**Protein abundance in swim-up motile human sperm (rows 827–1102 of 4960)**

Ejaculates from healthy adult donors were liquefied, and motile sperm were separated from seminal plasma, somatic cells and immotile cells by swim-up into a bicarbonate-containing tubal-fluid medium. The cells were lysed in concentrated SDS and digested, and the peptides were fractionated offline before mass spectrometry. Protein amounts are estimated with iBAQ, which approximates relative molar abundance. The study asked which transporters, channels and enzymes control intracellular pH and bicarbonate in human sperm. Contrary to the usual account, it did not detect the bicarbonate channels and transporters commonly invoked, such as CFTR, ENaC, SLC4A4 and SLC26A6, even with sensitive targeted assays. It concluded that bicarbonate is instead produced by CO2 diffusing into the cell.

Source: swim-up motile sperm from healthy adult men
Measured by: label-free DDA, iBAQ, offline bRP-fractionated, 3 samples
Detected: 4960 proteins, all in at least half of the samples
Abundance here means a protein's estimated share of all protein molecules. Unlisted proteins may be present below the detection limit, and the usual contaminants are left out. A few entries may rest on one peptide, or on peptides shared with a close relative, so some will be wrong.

Gene name,Description,Amount (ppm),Detected in
NDUFB9,NADH dehydrogenase [ubiquinone] 1 beta subcomplex subunit 9,170,3/3
LTA4H,Leukotriene A-4 hydrolase,170,3/3
FUCA1,Tissue alpha-L-fucosidase,170,3/3
S100A11,Protein S100-A11,170,3/3
CHCHD6,MICOS complex subunit MIC25,170,3/3
PPP1CB,Serine/threonine-protein phosphatase PP1-beta catalytic subunit,170,3/3
NUDT3,Diphosphoinositol polyphosphate phosphohydrolase 1,160,3/3
MYL6,Myosin light polypeptide 6,160,3/3
DNAJC11,DnaJ homolog subfamily C member 11,160,3/3
GYG1,Glycogenin-1,160,3/3
CAPG,Macrophage-capping protein,160,3/3
ANXA6,Annexin A6,160,3/3
NSFL1C,NSFL1 cofactor p47,160,3/3
NDUFAB1,"Acyl carrier protein, mitochondrial",160,3/3
NRDC,Nardilysin,160,3/3
MPC1,Mitochondrial pyruvate carrier 1,160,3/3
ARPC2,Actin-related protein 2/3 complex subunit 2,160,3/3
TPM3,Tropomyosin alpha-3 chain,160,3/3
PEX11B,Peroxisomal membrane protein 11B,160,3/3
CPD,Carboxypeptidase D,160,3/3
CLMN,Calmin,160,3/3
NME1,Nucleoside diphosphate kinase A,160,3/3
PGC,Gastricsin,160,3/3
SERPINA5,Plasma serine protease inhibitor,160,3/3
ACTA1/ACTC1/ACTA2/…,"Actin, alpha skeletal muscle",160,3/3
C10orf62,Uncharacterized protein C10orf62,160,3/3
CFAP97D1,Sperm axonemal maintenance protein CFAP97D1,160,3/3
RPL26/RPL26L1,Large ribosomal subunit protein uL24,160,3/3
RARS1,"Arginine--tRNA ligase, cytoplasmic",160,3/3
RPL3,Large ribosomal subunit protein uL3,160,3/3
C1QBP,"Complement component 1 Q subcomponent-binding protein, mitochondrial",160,3/3
ACAD9,"Complex I assembly factor ACAD9, mitochondrial",160,3/3
SDF2L1,Stromal cell-derived factor 2-like protein 1,160,3/3
ADAM32,Disintegrin and metalloproteinase domain-containing protein 32,160,3/3
GRHPR,Glyoxylate reductase/hydroxypyruvate reductase,160,3/3
OPLAH,5-oxoprolinase,160,3/3
VKORC1L1,Vitamin K epoxide reductase complex subunit 1-like protein 1,160,3/3
SLC25A20,Mitochondrial carnitine/acylcarnitine carrier protein,160,3/3
NAMPT,Nicotinamide phosphoribosyltransferase,150,3/3
CDC42,Cell division control protein 42 homolog,150,3/3
MYL12A/MYL12B/MYL9,Myosin regulatory light chain 12A,150,3/3
SSMEM1,Serine-rich single-pass membrane protein 1,150,3/3
CCDC136,Coiled-coil domain-containing protein 136,150,3/3
GAS8,Dynein regulatory complex subunit 4,150,3/3
PTGR2,Prostaglandin reductase 2,150,3/3
PFN2,Profilin-2,150,3/3
PSMG2,Proteasome assembly chaperone 2,150,3/3
NANS,N-acetylneuraminate-9-phosphate synthase,150,3/3
SHMT1,"Serine hydroxymethyltransferase, cytosolic",150,3/3
DHRS11,Dehydrogenase/reductase SDR family member 11,150,3/3
TRIML1,Probable E3 ubiquitin-protein ligase TRIML1,150,3/3
ISCU,Iron-sulfur cluster assembly enzyme ISCU,150,3/3
SPATA20,Spermatogenesis-associated protein 20,150,3/3
DDOST,Dolichyl-diphosphooligosaccharide--protein glycosyltransferase 48 kDa subunit,150,3/3
ACTN4,Alpha-actinin-4,150,3/3
DMAC2L,"ATP synthase subunit s, mitochondrial",150,3/3
AK7,Adenylate kinase 7,150,3/3
PPA2,"Inorganic pyrophosphatase 2, mitochondrial",150,3/3
RPL31,Large ribosomal subunit protein eL31,150,3/3
RND2,Rho-related GTP-binding protein RhoN,150,3/3
CCDC63,Coiled-coil domain-containing protein 63,150,3/3
SLC16A1,Monocarboxylate transporter 1,150,3/3
TP53I3,Quinone oxidoreductase PIG3,150,3/3
TLE4,Transducin-like enhancer protein 4,150,3/3
NDUFA5,NADH dehydrogenase [ubiquinone] 1 alpha subcomplex subunit 5,150,3/3
LAMP1,Lysosome-associated membrane glycoprotein 1,150,3/3
GGPS1,Geranylgeranyl pyrophosphate synthase,150,3/3
SPMIP7,Protein SPMIP7,150,3/3
NIPSNAP3A,Protein NipSnap homolog 3A,150,3/3
EEF1B2,Elongation factor 1-beta,150,3/3
PGLS,6-phosphogluconolactonase,150,3/3
FAM162A,Protein FAM162A,150,3/3
PIERCE1,Piercer of microtubule wall 1 protein,140,3/3
TRAPPC3,Trafficking protein particle complex subunit 3,140,3/3
KATNAL2,Katanin p60 ATPase-containing subunit A-like 2,140,3/3
MIF,Macrophage migration inhibitory factor,140,3/3
ACAD8,"Isobutyryl-CoA dehydrogenase, mitochondrial",140,3/3
MNS1,Meiosis-specific nuclear structural protein 1,140,3/3
AKR1A1,Aldo-keto reductase family 1 member A1,140,3/3
BPI,Bactericidal permeability-increasing protein,140,3/3
CORO1B,Coronin-1B,140,3/3
SPAG8,Sperm-associated antigen 8,140,3/3
AZGP1,Zinc-alpha-2-glycoprotein,140,3/3
DYNLL1,"Dynein light chain 1, cytoplasmic",140,3/3
YWHAB,14-3-3 protein beta/alpha,140,3/3
SSR4,Translocon-associated protein subunit delta,140,3/3
NDC1,Nucleoporin NDC1,140,3/3
UBXN11,UBX domain-containing protein 11,140,3/3
UFD1,Ubiquitin recognition factor in ER-associated degradation protein 1,140,3/3
NDUFA11,NADH dehydrogenase [ubiquinone] 1 alpha subcomplex subunit 11,140,3/3
RAB8A,Ras-related protein Rab-8A,140,3/3
NDUFS5,NADH dehydrogenase [ubiquinone] iron-sulfur protein 5,140,3/3
SPATA31D3,Spermatogenesis-associated protein 31D3,140,3/3
MGST2,Microsomal glutathione S-transferase 2,140,3/3
ODAD4,Outer dynein arm-docking complex subunit 4,140,3/3
CFAP57,Cilia- and flagella-associated protein 57,140,3/3
SYNGR4,Synaptogyrin-4,140,3/3
NUP62,Nuclear pore glycoprotein p62,140,3/3
GSTZ1,Maleylacetoacetate isomerase,140,3/3
GNS,N-acetylglucosamine-6-sulfatase,140,3/3
S100A4,Protein S100-A4,140,2/3
RPL21,Large ribosomal subunit protein eL21,140,3/3
ATP6V1A,V-type proton ATPase catalytic subunit A,140,3/3
CHID1,Chitinase domain-containing protein 1,140,3/3
NDRG3,Protein NDRG3,140,3/3
GFER,FAD-linked sulfhydryl oxidase ALR,140,3/3
STOML2,"Stomatin-like protein 2, mitochondrial",140,3/3
NDUFB3,NADH dehydrogenase [ubiquinone] 1 beta subcomplex subunit 3,140,3/3
TMEM11,"Transmembrane protein 11, mitochondrial",140,3/3
GPX1,Glutathione peroxidase 1,140,3/3
PIP4K2C,Phosphatidylinositol 5-phosphate 4-kinase type-2 gamma,140,3/3
APRT,Adenine phosphoribosyltransferase,140,3/3
COPS4,COP9 signalosome complex subunit 4,140,3/3
HINT3,Adenosine 5'-monophosphoramidase HINT3,130,3/3
NDUFV1,"NADH dehydrogenase [ubiquinone] flavoprotein 1, mitochondrial",130,3/3
AAAS,Aladin,130,3/3
PCYOX1,Prenylcysteine oxidase 1,130,3/3
DNAL4,Dynein axonemal light chain 4,130,3/3
GULP1,PTB domain-containing engulfment adapter protein 1,130,3/3
TEX44,Testis-expressed protein 44,130,3/3
SKP1,S-phase kinase-associated protein 1,130,3/3
VAPB,Vesicle-associated membrane protein-associated protein B/C,130,3/3
TKTL1,Transketolase-like protein 1,130,3/3
RPS13,Small ribosomal subunit protein uS15,130,3/3
TXNRD2,"Thioredoxin reductase 2, mitochondrial",130,3/3
EIF4A2,Eukaryotic initiation factor 4A-II,130,3/3
CFAP210,Cilia- and flagella- associated protein 210,130,3/3
SVIP,Small VCP/p97-interacting protein,130,3/3
WFDC9,Protein WFDC9,130,3/3
CBLN1,Cerebellin-1,130,3/3
IQGAP2,Ras GTPase-activating-like protein IQGAP2,130,3/3
RPS24,Small ribosomal subunit protein eS24,130,3/3
TBC1D21,TBC1 domain family member 21,130,3/3
SAMM50,Sorting and assembly machinery component 50 homolog,130,3/3
ABHD16A,Phosphatidylserine lipase ABHD16A,130,3/3
TRIP13,Pachytene checkpoint protein 2 homolog,130,3/3
RER1,Protein RER1,130,3/3
AARS1,"Alanine--tRNA ligase, cytoplasmic",130,3/3
RPS19,Small ribosomal subunit protein eS19,130,3/3
RPL34,Large ribosomal subunit protein eL34,130,3/3
TMED2,Transmembrane emp24 domain-containing protein 2,130,3/3
MSRA,Mitochondrial peptide methionine sulfoxide reductase,130,3/3
LHPP,Phospholysine phosphohistidine inorganic pyrophosphate phosphatase,130,3/3
PITPNA,Phosphatidylinositol transfer protein alpha isoform,130,3/3
MME,Neprilysin,130,3/3
NAPA,Alpha-soluble NSF attachment protein,130,3/3
PRSS58,Serine protease 58,130,3/3
ODAD3,Outer dynein arm-docking complex subunit 3,130,3/3
ATL3,Atlastin-3,130,3/3
AIMP1,Aminoacyl tRNA synthase complex-interacting multifunctional protein 1,130,3/3
CPB1,Carboxypeptidase B,130,3/3
CHCHD3,MICOS complex subunit MIC19,130,3/3
PPP2R1A,Serine/threonine-protein phosphatase 2A 65 kDa regulatory subunit A alpha isoform,130,3/3
CFAP107,Cilia- and flagella-associated protein 107,130,3/3
COX6B1,Cytochrome c oxidase subunit 6B1,120,3/3
REXO2,"Oligoribonuclease, mitochondrial",120,3/3
SBDS,Ribosome maturation protein SBDS,120,3/3
SPAG4,Sperm-associated antigen 4 protein,120,3/3
PRPS1,Ribose-phosphate pyrophosphokinase 1,120,3/3
LANCL1,Glutathione S-transferase LANCL1,120,3/3
NDUFA2,NADH dehydrogenase [ubiquinone] 1 alpha subcomplex subunit 2,120,3/3
MARS1,"Methionine--tRNA ligase, cytoplasmic",120,3/3
DPM3,Dolichol-phosphate mannosyltransferase subunit 3,120,3/3
TECR,Very-long-chain enoyl-CoA reductase,120,3/3
GK3,Glycerol kinase 3,120,3/3
TSFM,"Elongation factor Ts, mitochondrial",120,3/3
NDUFA6,NADH dehydrogenase [ubiquinone] 1 alpha subcomplex subunit 6,120,3/3
UBA6,Ubiquitin-like modifier-activating enzyme 6,120,3/3
EPRS1,Bifunctional glutamate/proline--tRNA ligase,120,3/3
EIF3L,Eukaryotic translation initiation factor 3 subunit L,120,3/3
NUCB2,Nucleobindin-2,120,3/3
CFAP96,Cilia-and flagella-associated protein 96,120,3/3
SLC25A1,"Tricarboxylate transport protein, mitochondrial",120,3/3
IQCF3,IQ domain-containing protein F3,120,3/3
BSPH1,Binder of sperm protein homolog 1,120,3/3
MOSPD3,Motile sperm domain-containing protein 3,120,3/3
S100A6,Protein S100-A6,120,2/3
LSM6,U6 snRNA-associated Sm-like protein LSm6,120,3/3
CLXN,Calaxin,120,3/3
PPP2CA,Serine/threonine-protein phosphatase 2A catalytic subunit alpha isoform,120,3/3
SPMAP2,Sperm microtubule associated protein 2,120,3/3
HDAC11,Histone deacetylase 11,120,3/3
C6orf163,Uncharacterized protein C6orf163,120,3/3
CSNK2A2,Casein kinase II subunit alpha',120,3/3
ARF4,ADP-ribosylation factor 4,120,3/3
DNAH7,Dynein axonemal heavy chain 7,120,3/3
EEF1E1,Eukaryotic translation elongation factor 1 epsilon-1,120,3/3
GNPDA2,Glucosamine-6-phosphate deaminase 2,120,3/3
SPATA45,Spermatogenesis-associated protein 45,120,3/3
ACADSB,"Short/branched chain specific acyl-CoA dehydrogenase, mitochondrial",120,3/3
C19orf18,Uncharacterized protein C19orf18,120,3/3
RPL23,Large ribosomal subunit protein uL14,120,3/3
ACTR3,Actin-related protein 3,120,3/3
OLFM4,Olfactomedin-4,120,3/3
MLEC,Malectin,120,3/3
GSK3B,Glycogen synthase kinase-3 beta,120,3/3
NADSYN1,Glutamine-dependent NAD(+) synthetase,120,3/3
DBI,Acyl-CoA-binding protein,120,3/3
COX20,"Cytochrome c oxidase assembly protein COX20, mitochondrial",120,3/3
RPL38,Large ribosomal subunit protein eL38,120,3/3
NUP205,Nuclear pore complex protein Nup205,120,3/3
NPIPB6,Nuclear pore complex-interacting protein family member B6,120,3/3
DCTN2,Dynactin subunit 2,120,3/3
YARS1,"Tyrosine--tRNA ligase, cytoplasmic",120,3/3
ADPRS,ADP-ribosylhydrolase ARH3,120,3/3
RPL28,Large ribosomal subunit protein eL28,120,3/3
MAT2A,S-adenosylmethionine synthase isoform type-2,110,3/3
EDDM3B,Epididymal secretory protein E3-beta,110,3/3
CFAP90,Cilia- and flagella-associated protein 90,110,3/3
SNRPD1,Small nuclear ribonucleoprotein Sm D1,110,3/3
ATP2A2,Sarcoplasmic/endoplasmic reticulum calcium ATPase 2,110,3/3
ATP5PF,"ATP synthase peripheral stalk subunit F6, mitochondrial",110,3/3
NDUFA13,NADH dehydrogenase [ubiquinone] 1 alpha subcomplex subunit 13,110,3/3
SLC44A5,Choline transporter-like protein 5,110,3/3
DCTN3,Dynactin subunit 3,110,3/3
BAG2,BAG family molecular chaperone regulator 2,110,3/3
TP53I11,Tumor protein p53-inducible protein 11,110,3/3
TMEM208,Transmembrane protein 208,110,3/3
GLOD4,Glyoxalase domain-containing protein 4,110,3/3
COTL1,Coactosin-like protein,110,3/3
AKR7A2,Aflatoxin B1 aldehyde reductase member 2,110,3/3
SDR39U1,Epimerase family protein SDR39U1,110,3/3
SPINK2,Serine protease inhibitor Kazal-type 2,110,3/3
QDPR,Dihydropteridine reductase,110,3/3
SPMIP2,Protein SPMIP2,110,3/3
ARL2,ADP-ribosylation factor-like protein 2,110,3/3
ACSL3,Fatty acid CoA ligase Acsl3,110,3/3
SEC13,Protein SEC13 homolog,110,3/3
RDH11,Retinol dehydrogenase 11,110,3/3
CXCL16,C-X-C motif chemokine 16,110,3/3
IFITM1/IFITM2/IFITM3,Interferon-induced transmembrane protein 1,110,2/3
REG3G,Regenerating islet-derived protein 3-gamma,110,3/3
DCAF7,DDB1- and CUL4-associated factor 7,110,3/3
CFAP141,Cilia- and flagella-associated protein 141,110,3/3
CRYAB,Alpha-crystallin B chain,110,3/3
ODAD2,Outer dynein arm-docking complex subunit 2,110,3/3
QARS1,Glutamine--tRNA ligase,110,3/3
RPL9,Large ribosomal subunit protein uL6,110,3/3
SPATA31H1,Spermatogenesis-associated protein 31H1,110,3/3
UBE2N/UBE2NL,Ubiquitin-conjugating enzyme E2 N,110,3/3
PPIL6,Probable inactive peptidyl-prolyl cis-trans isomerase-like 6,110,3/3
NUDT5,ADP-sugar pyrophosphatase,110,3/3
HMOX2,Heme oxygenase 2,110,3/3
XPO1,Exportin-1,110,3/3
C11orf54,Ester hydrolase C11orf54,110,3/3
CARHSP1,Calcium-regulated heat-stable protein 1,110,3/3
EFHB,EF-hand domain-containing family member B,110,3/3
MESD,LRP chaperone MESD,110,3/3
ARHGDIB,Rho GDP-dissociation inhibitor 2,110,2/3
GARIN5B,Golgi-associated RAB2 interactor protein 5B,110,3/3
CAMK4,Calcium/calmodulin-dependent protein kinase type IV,110,3/3
RAB4A,Ras-related protein Rab-4A,110,3/3
AIMP2,Aminoacyl tRNA synthase complex-interacting multifunctional protein 2,110,3/3
CTSD,Cathepsin D,110,3/3
STX12,Syntaxin-12,110,3/3
USP5,Ubiquitin carboxyl-terminal hydrolase 5,110,3/3
PTGR1,Prostaglandin reductase 1,100,3/3
NDUFS3,"NADH dehydrogenase [ubiquinone] iron-sulfur protein 3, mitochondrial",100,3/3
CFAP263,Cilia- and flagella-associated protein 263,100,3/3
FBXO2,F-box only protein 2,100,3/3
ATP6V1B2,"V-type proton ATPase subunit B, brain isoform",100,3/3
NUP188,Nucleoporin NUP188,100,3/3
SPATA31E1,Spermatogenesis-associated protein 31E1,100,3/3
PDXK,Pyridoxal kinase,100,3/3
NUP210,Nuclear pore membrane glycoprotein 210,100,3/3
LEMD1,LEM domain-containing protein 1,100,3/3
RPS23,Small ribosomal subunit protein uS12,100,3/3
DUT,"Deoxyuridine 5'-triphosphate nucleotidohydrolase, mitochondrial",100,3/3
BPGM,Bisphosphoglycerate mutase,100,3/3
FSIP2,Fibrous sheath-interacting protein 2,100,3/3
ARL8B,ADP-ribosylation factor-like protein 8B,100,3/3
PDCD6IP,Programmed cell death 6-interacting protein,100,3/3
DHRS7B,Dehydrogenase/reductase SDR family member 7B,100,3/3
SLC25A13,"Electrogenic aspartate/glutamate antiporter SLC25A13, mitochondrial",100,3/3
SLCO6A1,Solute carrier organic anion transporter family member 6A1,100,3/3
PROCA1,Protein PROCA1,100,3/3